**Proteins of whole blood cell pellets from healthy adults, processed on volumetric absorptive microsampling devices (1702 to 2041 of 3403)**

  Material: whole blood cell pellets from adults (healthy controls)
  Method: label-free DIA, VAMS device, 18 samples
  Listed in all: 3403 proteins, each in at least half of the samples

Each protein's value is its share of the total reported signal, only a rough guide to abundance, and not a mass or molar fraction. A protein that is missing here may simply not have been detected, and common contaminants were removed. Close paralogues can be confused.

| rank | symbol | protein | amount (ppm) |
| --- | --- | --- | --- |
| 1702 | STK38 | Serine/threonine-protein kinase 38 | 16 |
| 1703 | ARHGAP18 | Rho GTPase-activating protein 18 | 16 |
| 1704 | XG | Glycoprotein Xg | 16 |
| 1705 | RAB2B | Ras-related protein Rab-2B | 16 |
| 1706 | GABARAPL2 | Gamma-aminobutyric acid receptor-associated protein-like 2 | 16 |
| 1707 | SULT1B1 | Sulfotransferase 1B1 | 16 |
| 1708 | NCAPH | Condensin complex subunit 2 | 16 |
| 1709 | MAGT1 | Dolichyl-diphosphooligosaccharide--protein glycosyltransferase subunit MAGT1 | 16 |
| 1710 | CYLD | Ubiquitin carboxyl-terminal hydrolase CYLD | 16 |
| 1711 | F2 | Prothrombin | 16 |
| 1712 | METAP1 | Methionine aminopeptidase 1 | 16 |
| 1713 | ANXA11 | Annexin A11 | 16 |
| 1714 | SCAMP3 | Secretory carrier-associated membrane protein 3 | 16 |
| 1715 | EMC1 | ER membrane protein complex subunit 1 | 16 |
| 1716 | GNAZ | Guanine nucleotide-binding protein G(z) subunit alpha | 16 |
| 1717 | ATP1B2 | Sodium/potassium-transporting ATPase subunit beta-2 | 16 |
| 1718 | GALNT2 | Polypeptide N-acetylgalactosaminyltransferase 2 | 16 |
| 1719 | SAR1A | Small COPII coat GTPase SAR1A | 16 |
| 1720 | RFESD | Rieske domain-containing protein | 16 |
| 1721 | STXBP5 | Syntaxin-binding protein 5 | 16 |
| 1722 | VAV1 | Proto-oncogene vav | 16 |
| 1723 | ATP6AP1 | V-type proton ATPase subunit S1 | 16 |
| 1724 | SUN2 | SUN domain-containing protein 2 | 16 |
| 1725 | UBA5 | Ubiquitin-like modifier-activating enzyme 5 | 16 |
| 1726 | PIP4P1 | Type 1 phosphatidylinositol 4,5-bisphosphate 4-phosphatase | 16 |
| 1727 | PML | Protein PML | 16 |
| 1728 | FIS1 | Mitochondrial fission 1 protein | 16 |
| 1729 | USP6NL | USP6 N-terminal-like protein | 16 |
| 1730 | NIT2 | Omega-amidase NIT2 | 16 |
| 1731 | MIB1 | E3 ubiquitin-protein ligase MIB1 | 16 |
| 1732 | MON2 | Protein MON2 homolog | 16 |
| 1733 | PPP4R1 | Serine/threonine-protein phosphatase 4 regulatory subunit 1 | 16 |
| 1734 | GAS2L1 | GAS2-like protein 1 | 16 |
| 1735 | NUDT1 | Oxidized purine nucleoside triphosphate hydrolase | 15 |
| 1736 | ETFA | Electron transfer flavoprotein subunit alpha, mitochondrial | 15 |
| 1737 | CNST | Consortin | 15 |
| 1738 | PCTP | Phosphatidylcholine transfer protein | 15 |
| 1739 | ZFPL1 | Zinc finger protein-like 1 | 15 |
| 1740 | DDX3X/DDX3Y | ATP-dependent RNA helicase DDX3X | 15 |
| 1741 | MTARC2 | Mitochondrial amidoxime reducing component 2 | 15 |
| 1742 | ANTXR2 | Anthrax toxin receptor 2 | 15 |
| 1743 | SBDS | Ribosome maturation protein SBDS | 15 |
| 1744 | CAPN7 | Calpain-7 | 15 |
| 1745 | RPS6KA1 | Ribosomal protein S6 kinase alpha-1 | 15 |
| 1746 | ETHE1 | Persulfide dioxygenase ETHE1, mitochondrial | 15 |
| 1747 | IMPA1 | Inositol monophosphatase 1 | 15 |
| 1748 | P0DOX5 | Immunoglobulin gamma-1 heavy chain | 15 |
| 1749 | NOP56 | Nucleolar protein 56 | 15 |
| 1750 | SLC19A1 | Reduced folate transporter | 15 |
| 1751 | TOR1A | Torsin-1A | 15 |
| 1752 | WIPI1 | WD repeat domain phosphoinositide-interacting protein 1 | 15 |
| 1753 | DYNC1H1 | Cytoplasmic dynein 1 heavy chain 1 | 15 |
| 1754 | ARL2 | ADP-ribosylation factor-like protein 2 | 15 |
| 1755 | TOMM70 | Mitochondrial import receptor subunit TOM70 | 15 |
| 1756 | SERPINH1 | Serpin H1 | 15 |
| 1757 | BASP1 | Brain acid soluble protein 1 | 15 |
| 1758 | ATAD3B/ATAD3A | ATPase family AAA domain-containing protein 3B | 15 |
| 1759 | ASPSCR1 | Tether containing UBX domain for GLUT4 | 15 |
| 1760 | SNX2 | Sorting nexin-2 | 15 |
| 1761 | EXOC6 | Exocyst complex component 6 | 15 |
| 1762 | SERPINB6 | Serpin B6 | 15 |
| 1763 | TSN | Translin | 15 |
| 1764 | HPCAL1 | Hippocalcin-like protein 1 | 15 |
| 1765 | CEACAM1 | Cell adhesion molecule CEACAM1 | 15 |
| 1766 | TMPO | Lamina-associated polypeptide 2, isoforms beta/gamma | 15 |
| 1767 | CMIP | C-Maf-inducing protein | 15 |
| 1768 | NDUFB10 | NADH dehydrogenase [ubiquinone] 1 beta subcomplex subunit 10 | 15 |
| 1769 | ABI1 | Abl interactor 1 | 15 |
| 1770 | DLAT | Dihydrolipoyllysine-residue acetyltransferase component of pyruvate dehydrogenase complex, mitochondrial | 15 |
| 1771 | ETFB | Electron transfer flavoprotein subunit beta | 15 |
| 1772 | PEPD | Xaa-Pro dipeptidase | 15 |
| 1773 | SLC27A2 | Long-chain fatty acid transport protein 2 | 15 |
| 1774 | SIGLEC5 | Sialic acid-binding Ig-like lectin 5 | 15 |
| 1775 | EHD4 | EH domain-containing protein 4 | 15 |
| 1776 | OGT | UDP-N-acetylglucosamine--peptide N-acetylglucosaminyltransferase 110 kDa subunit | 15 |
| 1777 | RABIF | Guanine nucleotide exchange factor MSS4 | 15 |
| 1778 | NF2 | Merlin | 15 |
| 1779 | FECH | Ferrochelatase, mitochondrial | 15 |
| 1780 | FCGR2A | Low affinity immunoglobulin gamma Fc region receptor II-a | 15 |
| 1781 | UBR1 | E3 ubiquitin-protein ligase UBR1 | 15 |
| 1782 | TST | Thiosulfate sulfurtransferase | 15 |
| 1783 | PYGB | Glycogen phosphorylase, brain form | 15 |
| 1784 | NAA25 | N-alpha-acetyltransferase 25, NatB auxiliary subunit | 15 |
| 1785 | IFITM2 | Interferon-induced transmembrane protein 2 | 14 |
| 1786 | RAB27A | Ras-related protein Rab-27A | 14 |
| 1787 | RPLP0 | Large ribosomal subunit protein uL10 | 14 |
| 1788 | HMGB1 | High mobility group protein B1 | 14 |
| 1789 | ACAA2 | 3-ketoacyl-CoA thiolase, mitochondrial | 14 |
| 1790 | DLG1 | Disks large homolog 1 | 14 |
| 1791 | MAP3K7 | Mitogen-activated protein kinase kinase kinase 7 | 14 |
| 1792 | NDUFB8 | NADH dehydrogenase [ubiquinone] 1 beta subcomplex subunit 8, mitochondrial | 14 |
| 1793 | FCN3 | Ficolin-3 | 14 |
| 1794 | MME | Neprilysin | 14 |
| 1795 | GUK1 | Guanylate kinase | 14 |
| 1796 | DCTN6 | Dynactin subunit 6 | 14 |
| 1797 | NCF1B/NCF1C/NCF1 | Putative neutrophil cytosol factor 1B | 14 |
| 1798 | ORM1 | Alpha-1-acid glycoprotein 1 | 14 |
| 1799 | MAPRE2 | Microtubule-associated protein RP/EB family member 2 | 14 |
| 1800 | ZMPSTE24 | CAAX prenyl protease 1 homolog | 14 |
| 1801 | HPSE | Heparanase | 14 |
| 1802 | GPR89A/GPR89B | Golgi pH regulator A | 14 |
| 1803 | LRRK2 | Leucine-rich repeat serine/threonine-protein kinase 2 | 14 |
| 1804 | TRIM65 | E3 ubiquitin-protein ligase TRIM65 | 14 |
| 1805 | EXOC3 | Exocyst complex component 3 | 14 |
| 1806 | SNAP29 | Synaptosomal-associated protein 29 | 14 |
| 1807 | CDC42BPB | Serine/threonine-protein kinase MRCK beta | 14 |
| 1808 | ATP5F1E/ATP5F1EP2 | ATP synthase F(1) complex subunit epsilon, mitochondrial | 14 |
| 1809 | BAX | Apoptosis regulator BAX | 14 |
| 1810 | ZDHHC3 | Palmitoyltransferase ZDHHC3 | 14 |
| 1811 | PLS1 | Plastin-1 | 14 |
| 1812 | AARSD1 | Alanyl-tRNA editing protein Aarsd1 | 14 |
| 1813 | EBP | 3-beta-hydroxysteroid-Delta(8),Delta(7)-isomerase | 14 |
| 1814 | ACY1 | Aminoacylase-1 | 14 |
| 1815 | IRAG1 | Inositol 1,4,5-triphosphate receptor associated 1 | 14 |
| 1816 | RPS6KB1 | Ribosomal protein S6 kinase beta-1 | 14 |
| 1817 | PLGRKT | Plasminogen receptor (KT) | 14 |
| 1818 | DPCD | Protein DPCD | 14 |
| 1819 | CFHR2/CFHR1 | Complement factor H-related protein 2 | 14 |
| 1820 | EIF3K | Eukaryotic translation initiation factor 3 subunit K | 14 |
| 1821 | MRE11 | Double-strand break repair protein MRE11 | 14 |
| 1822 | STX18 | Syntaxin-18 | 14 |
| 1823 | ERLIN1 | Erlin-1 | 14 |
| 1824 | ANXA4 | Annexin A4 | 14 |
| 1825 | XPNPEP1 | Xaa-Pro aminopeptidase 1 | 14 |
| 1826 | IQSEC1 | IQ motif and SEC7 domain-containing protein 1 | 14 |
| 1827 | EIF4B | Eukaryotic translation initiation factor 4B | 14 |
| 1828 | CD40 | Tumor necrosis factor receptor superfamily member 5 | 14 |
| 1829 | FBXL20 | F-box/LRR-repeat protein 20 | 14 |
| 1830 | AFM | Afamin | 14 |
| 1831 | ZDHHC5 | Palmitoyltransferase ZDHHC5 | 14 |
| 1832 | LAMTOR1 | Ragulator complex protein LAMTOR1 | 14 |
| 1833 | EIF4G3/EIF4G1 | Eukaryotic translation initiation factor 4 gamma 3 | 14 |
| 1834 | TECR | Very-long-chain enoyl-CoA reductase | 14 |
| 1835 | VTI1B | Vesicle transport through interaction with t-SNAREs homolog 1B | 14 |
| 1836 | SUCLG1 | Succinate--CoA ligase [ADP/GDP-forming] subunit alpha, mitochondrial | 14 |
| 1837 | TMPPE | Transmembrane protein with metallophosphoesterase domain | 14 |
| 1838 | PLD1 | Phospholipase D1 | 14 |
| 1839 | TESC | Calcineurin B homologous protein 3 | 13 |
| 1840 | KPNA3 | Importin subunit alpha-4 | 13 |
| 1841 | TMEM50A | Transmembrane protein 50A | 13 |
| 1842 | DYSF | Dysferlin | 13 |
| 1843 | STK24 | Serine/threonine-protein kinase 24 | 13 |
| 1844 | FBXW2 | F-box/WD repeat-containing protein 2 | 13 |
| 1845 | GNB4 | Guanine nucleotide-binding protein subunit beta-4 | 13 |
| 1846 | AGPS | Alkyldihydroxyacetonephosphate synthase, peroxisomal | 13 |
| 1847 | CASP3 | Caspase-3 | 13 |
| 1848 | MAPRE1 | Microtubule-associated protein RP/EB family member 1 | 13 |
| 1849 | ELOB | Elongin-B | 13 |
| 1850 | C2CD5 | C2 domain-containing protein 5 | 13 |
| 1851 | USP11 | Ubiquitin carboxyl-terminal hydrolase 11 | 13 |
| 1852 | IRAK4 | Interleukin-1 receptor-associated kinase 4 | 13 |
| 1853 | PGAM1 | Phosphoglycerate mutase 1 | 13 |
| 1854 | TMEM237 | Transmembrane protein 237 | 13 |
| 1855 | DPP9 | Dipeptidyl peptidase 9 | 13 |
| 1856 | CCNDBP1 | Cyclin-D1-binding protein 1 | 13 |
| 1857 | EXOC7 | Exocyst complex component 7 | 13 |
| 1858 | TOR1AIP2 | Torsin-1A-interacting protein 2 | 13 |
| 1859 | HDAC1/HDAC2 | Histone deacetylase 1 | 13 |
| 1860 | UBASH3B | Ubiquitin-associated and SH3 domain-containing protein B | 13 |
| 1861 | LHFPL2 | LHFPL tetraspan subfamily member 2 protein | 13 |
| 1862 | SSBP1 | Single-stranded DNA-binding protein, mitochondrial | 13 |
| 1863 | TMCO6 | Transmembrane and coiled-coil domain-containing protein 6 | 13 |
| 1864 | KLHL18 | Kelch-like protein 18 | 13 |
| 1865 | HSD17B10 | 3-hydroxyacyl-CoA dehydrogenase type-2 | 13 |
| 1866 | RAB32 | Ras-related protein Rab-32 | 13 |
| 1867 | CFHR1 | Complement factor H-related protein 1 | 13 |
| 1868 | ITGA5 | Integrin alpha-5 | 13 |
| 1869 | NMNAT3 | Nicotinamide/nicotinic acid mononucleotide adenylyltransferase 3 | 13 |
| 1870 | PPIP5K2 | Inositol hexakisphosphate and diphosphoinositol-pentakisphosphate kinase 2 | 13 |
| 1871 | BRCC3 | Lys-63-specific deubiquitinase BRCC36 | 13 |
| 1872 | STX12 | Syntaxin-12 | 13 |
| 1873 | TRAPPC8 | Trafficking protein particle complex subunit 8 | 13 |
| 1874 | PI4KA | Phosphatidylinositol 4-kinase alpha | 13 |
| 1875 | PSMG2 | Proteasome assembly chaperone 2 | 13 |
| 1876 | ACOT2/ACOT1 | Acyl-coenzyme A thioesterase 2, mitochondrial | 13 |
| 1877 | DYNC1LI1 | Cytoplasmic dynein 1 light intermediate chain 1 | 13 |
| 1878 | VTI1A | Vesicle transport through interaction with t-SNAREs homolog 1A | 13 |
| 1879 | IL18 | Interleukin-18 | 13 |
| 1880 | TMEM50B | Transmembrane protein 50B | 13 |
| 1881 | PANK4 | 4'-phosphopantetheine phosphatase | 13 |
| 1882 | WDR44 | WD repeat-containing protein 44 | 13 |
| 1883 | SERINC3 | Serine incorporator 3 | 13 |
| 1884 | ABCB10 | ATP-binding cassette sub-family B member 10, mitochondrial | 13 |
| 1885 | PDHA1 | Pyruvate dehydrogenase E1 component subunit alpha, somatic form, mitochondrial | 13 |
| 1886 | ALDH3B1 | Aldehyde dehydrogenase family 3 member B1 | 13 |
| 1887 | TARDBP | TAR DNA-binding protein 43 | 13 |
| 1888 | PHGDH | D-3-phosphoglycerate dehydrogenase | 13 |
| 1889 | LSS | Lanosterol synthase | 13 |
| 1890 | SKIC8 | Superkiller complex protein 8 | 13 |
| 1891 | COL1A1 | Collagen alpha-1(I) chain | 13 |
| 1892 | ACADM | Medium-chain specific acyl-CoA dehydrogenase, mitochondrial | 13 |
| 1893 | SRGAP2 | SLIT-ROBO Rho GTPase-activating protein 2 | 12 |
| 1894 | SLMAP | Sarcolemmal membrane-associated protein | 12 |
| 1895 | ACO2 | Aconitate hydratase, mitochondrial | 12 |
| 1896 | ME2 | NAD-dependent malic enzyme, mitochondrial | 12 |
| 1897 | RFT1 | Man(5)GlcNAc(2)-PP-dolichol translocation protein RFT1 | 12 |
| 1898 | EXOC1 | Exocyst complex component 1 | 12 |
| 1899 | PRKAA1 | 5'-AMP-activated protein kinase catalytic subunit alpha-1 | 12 |
| 1900 | HNRNPR/SYNCRIP | Heterogeneous nuclear ribonucleoprotein R | 12 |
| 1901 | GLUD1 | Glutamate dehydrogenase 1, mitochondrial | 12 |
| 1902 | SERPINA5 | Plasma serine protease inhibitor | 12 |
| 1903 | MBNL1 | Muscleblind-like protein 1 | 12 |
| 1904 | RPS24 | Small ribosomal subunit protein eS24 | 12 |
| 1905 | EML2 | Echinoderm microtubule-associated protein-like 2 | 12 |
| 1906 | INPP5B | Type II inositol 1,4,5-trisphosphate 5-phosphatase | 12 |
| 1907 | CXorf38 | Uncharacterized protein CXorf38 | 12 |
| 1908 | NAP1L1 | Nucleosome assembly protein 1-like 1 | 12 |
| 1909 | PIK3AP1 | Phosphoinositide 3-kinase adapter protein 1 | 12 |
| 1910 | EXOC8 | Exocyst complex component 8 | 12 |
| 1911 | APEX1 | DNA repair nuclease/redox regulator APEX1 | 12 |
| 1912 | CHCHD3 | MICOS complex subunit MIC19 | 12 |
| 1913 | LSM6 | U6 snRNA-associated Sm-like protein LSm6 | 12 |
| 1914 | RIPOR1 | Rho family-interacting cell polarization regulator 1 | 12 |
| 1915 | LGALS1 | Galectin-1 | 12 |
| 1916 | RGS19 | Regulator of G-protein signaling 19 | 12 |
| 1917 | ERI3 | ERI1 exoribonuclease 3 | 12 |
| 1918 | TAP1 | Antigen peptide transporter 1 | 12 |
| 1919 | ATG4B | Cysteine protease ATG4B | 12 |
| 1920 | COLGALT1 | Procollagen galactosyltransferase 1 | 12 |
| 1921 | HPR | Haptoglobin-related protein | 12 |
| 1922 | TPT1 | Translationally-controlled tumor protein | 12 |
| 1923 | NCKAP1 | Nck-associated protein 1 | 12 |
| 1924 | CRP | C-reactive protein | 12 |
| 1925 | NDUFB11 | NADH dehydrogenase [ubiquinone] 1 beta subcomplex subunit 11, mitochondrial | 12 |
| 1926 | CA4 | Carbonic anhydrase 4 | 12 |
| 1927 | SEL1L | Protein sel-1 homolog 1 | 12 |
| 1928 | FADD | FAS-associated death domain protein | 12 |
| 1929 | BSCL2 | Seipin | 12 |
| 1930 | MGST1 | Microsomal glutathione S-transferase 1 | 12 |
| 1931 | DRG2 | Developmentally-regulated GTP-binding protein 2 | 12 |
| 1932 | TRPV2 | Transient receptor potential cation channel subfamily V member 2 | 12 |
| 1933 | SLC35A4 | SLC35A4 upstream open reading frame protein | 12 |
| 1934 | NAP1L4 | Nucleosome assembly protein 1-like 4 | 12 |
| 1935 | PRKCB | Protein kinase C beta type | 12 |
| 1936 | MYDGF | Myeloid-derived growth factor | 12 |
| 1937 | TUBB2B | Tubulin beta-2B chain | 12 |
| 1938 | MT-ATP8 | ATP synthase F(0) complex subunit 8 | 12 |
| 1939 | SEPTIN5 | Septin-5 | 12 |
| 1940 | SRPRB | Signal recognition particle receptor subunit beta | 12 |
| 1941 | STX5 | Syntaxin-5 | 12 |
| 1942 | VPS33B | Vacuolar protein sorting-associated protein 33B | 12 |
| 1943 | DOCK2 | Dedicator of cytokinesis protein 2 | 12 |
| 1944 | DECR1 | 2,4-dienoyl-CoA reductase [(3E)-enoyl-CoA-producing], mitochondrial | 12 |
| 1945 | SGTA | Small glutamine-rich tetratricopeptide repeat-containing protein alpha | 12 |
| 1946 | MARCHF8 | E3 ubiquitin-protein ligase MARCHF8 | 12 |
| 1947 | DBNL | Drebrin-like protein | 12 |
| 1948 | BABAM1 | BRISC and BRCA1-A complex member 1 | 12 |
| 1949 | RPL9 | Large ribosomal subunit protein uL6 | 12 |
| 1950 | PEAR1 | Platelet endothelial aggregation receptor 1 | 12 |
| 1951 | TPST2 | Protein-tyrosine sulfotransferase 2 | 12 |
| 1952 | SRP68 | Signal recognition particle subunit SRP68 | 12 |
| 1953 | P0DOX2 | Immunoglobulin alpha-2 heavy chain | 12 |
| 1954 | ARMCX3 | Armadillo repeat-containing X-linked protein 3 | 12 |
| 1955 | PPP2R5A | Serine/threonine-protein phosphatase 2A 56 kDa regulatory subunit alpha isoform | 12 |
| 1956 | HSPH1 | Heat shock protein 105 kDa | 12 |
| 1957 | VKORC1 | Vitamin K epoxide reductase complex subunit 1 | 12 |
| 1958 | MYG1 | MYG1 exonuclease | 12 |
| 1959 | INPPL1 | Phosphatidylinositol 3,4,5-trisphosphate 5-phosphatase 2 | 12 |
| 1960 | FCN2 | Ficolin-2 | 12 |
| 1961 | RPL17 | Large ribosomal subunit protein uL22 | 12 |
| 1962 | SLC9A6 | Sodium/hydrogen exchanger 6 | 12 |
| 1963 | FBLN1 | Fibulin-1 | 12 |
| 1964 | EFR3A | Protein EFR3 homolog A | 11 |
| 1965 | RMDN3 | Regulator of microtubule dynamics protein 3 | 11 |
| 1966 | GRK5/GRK6 | G protein-coupled receptor kinase 5 | 11 |
| 1967 | LARP1 | La-related protein 1 | 11 |
| 1968 | SESN1 | Sestrin-1 | 11 |
| 1969 | PRAG1 | Inactive tyrosine-protein kinase PRAG1 | 11 |
| 1970 | SHMT2 | Serine hydroxymethyltransferase, mitochondrial | 11 |
| 1971 | NIBAN1 | Protein Niban 1 | 11 |
| 1972 | CD226 | CD226 antigen | 11 |
| 1973 | PTPN1 | Tyrosine-protein phosphatase non-receptor type 1 | 11 |
| 1974 | TOR1AIP1 | Torsin-1A-interacting protein 1 | 11 |
| 1975 | RABL6 | Rab-like protein 6 | 11 |
| 1976 | TBCE | Tubulin-specific chaperone E | 11 |
| 1977 | DDAH2 | Putative hydrolase DDAH2 | 11 |
| 1978 | MAGED2 | Melanoma-associated antigen D2 | 11 |
| 1979 | MBOAT7 | Membrane-bound acylglycerophosphatidylinositol O-acyltransferase MBOAT7 | 11 |
| 1980 | CD82 | CD82 antigen | 11 |
| 1981 | CCDC22 | Coiled-coil domain-containing protein 22 | 11 |
| 1982 | SLC3A2 | Amino acid transporter heavy chain SLC3A2 | 11 |
| 1983 | CNDP1 | Beta-Ala-His dipeptidase | 11 |
| 1984 | RBBP9 | Serine hydrolase RBBP9 | 11 |
| 1985 | SLC16A3 | Monocarboxylate transporter 4 | 11 |
| 1986 | IGKV1-39/IGKV1D-39 | Immunoglobulin kappa variable 1-39 | 11 |
| 1987 | MPDU1 | Mannose-P-dolichol utilization defect 1 protein | 11 |
| 1988 | CNPY4 | Protein canopy homolog 4 | 11 |
| 1989 | EIF3B | Eukaryotic translation initiation factor 3 subunit B | 11 |
| 1990 | ATG9A | Autophagy-related protein 9A | 11 |
| 1991 | TMEM87B | Transmembrane protein 87B | 11 |
| 1992 | HSPA14 | Heat shock 70 kDa protein 14 | 11 |
| 1993 | CFD | Complement factor D | 11 |
| 1994 | SCN2A | Sodium channel protein type 2 subunit alpha | 11 |
| 1995 | ARHGEF12 | Rho guanine nucleotide exchange factor 12 | 11 |
| 1996 | CSNK1G1/CSNK1G3 | Casein kinase I isoform gamma-1 | 11 |
| 1997 | ARFGEF2 | Brefeldin A-inhibited guanine nucleotide-exchange protein 2 | 11 |
| 1998 | GIT2 | ARF GTPase-activating protein GIT2 | 11 |
| 1999 | TRIM10 | Tripartite motif-containing protein 10 | 11 |
| 2000 | SIRPA/SIRPB1 | Tyrosine-protein phosphatase non-receptor type substrate 1 | 11 |
| 2001 | CTDSP1 | Carboxy-terminal domain RNA polymerase II polypeptide A small phosphatase 1 | 11 |
| 2002 | RAPGEF6/RAPGEF2 | Rap guanine nucleotide exchange factor 6 | 11 |
| 2003 | CD14 | Monocyte differentiation antigen CD14 | 11 |
| 2004 | BCAP29 | B-cell receptor-associated protein 29 | 11 |
| 2005 | LCN2 | Neutrophil gelatinase-associated lipocalin | 11 |
| 2006 | NRM | Nurim | 11 |
| 2007 | STX16 | Syntaxin-16 | 11 |
| 2008 | MTCH2 | Mitochondrial carrier homolog 2 | 11 |
| 2009 | CLCC1 | Chloride channel CLIC-like protein 1 | 11 |
| 2010 | PTPN12 | Tyrosine-protein phosphatase non-receptor type 12 | 11 |
| 2011 | TRAPPC1 | Trafficking protein particle complex subunit 1 | 11 |
| 2012 | CXCR2 | C-X-C chemokine receptor type 2 | 11 |
| 2013 | TBC1D10B | TBC1 domain family member 10B | 11 |
| 2014 | SCYL2 | SCY1-like protein 2 | 11 |
| 2015 | TSPAN14 | Tetraspanin-14 | 11 |
| 2016 | ELP1 | Elongator complex protein 1 | 11 |
| 2017 | NDUFB3 | NADH dehydrogenase [ubiquinone] 1 beta subcomplex subunit 3 | 11 |
| 2018 | IRAK1 | Interleukin-1 receptor-associated kinase 1 | 11 |
| 2019 | NPL | N-acetylneuraminate lyase | 11 |
| 2020 | AGK | Acylglycerol kinase, mitochondrial | 11 |
| 2021 | DNASE1L1 | Deoxyribonuclease-1-like 1 | 11 |
| 2022 | SUCLA2 | Succinate--CoA ligase [ADP-forming] subunit beta, mitochondrial | 11 |
| 2023 | ABHD17B | Alpha/beta hydrolase domain-containing protein 17B | 11 |
| 2024 | PRXL2B | Prostamide/prostaglandin F synthase | 11 |
| 2025 | OSBPL8 | Oxysterol-binding protein-related protein 8 | 11 |
| 2026 | IARS1 | Isoleucine--tRNA ligase, cytoplasmic | 11 |
| 2027 | NLRX1 | NLR family member X1 | 11 |
| 2028 | RPL3 | Large ribosomal subunit protein uL3 | 11 |
| 2029 | TRAPPC9 | Trafficking protein particle complex subunit 9 | 11 |
| 2030 | ARHGEF2 | Rho guanine nucleotide exchange factor 2 | 10 |
| 2031 | ARHGEF7 | Rho guanine nucleotide exchange factor 7 | 10 |
| 2032 | MFN2 | Mitofusin-2 | 10 |
| 2033 | SMARCC1 | SWI/SNF complex subunit SMARCC1 | 10 |
| 2034 | UBE2Z | Ubiquitin-conjugating enzyme E2 Z | 10 |
| 2035 | VARS1 | Valine--tRNA ligase | 10 |
| 2036 | CYFIP2 | Cytoplasmic FMR1-interacting protein 2 | 10 |
| 2037 | MAPK7 | Mitogen-activated protein kinase 7 | 10 |
| 2038 | ARCN1 | Coatomer subunit delta | 10 |
| 2039 | RBP4 | Retinol-binding protein 4 | 10 |
| 2040 | IGKV2D-24/IGKV2-24 | Probable non-functional immunoglobulin kappa variable 2D-24 | 10 |
| 2041 | SEC31A | Protein transport protein Sec31A | 10 |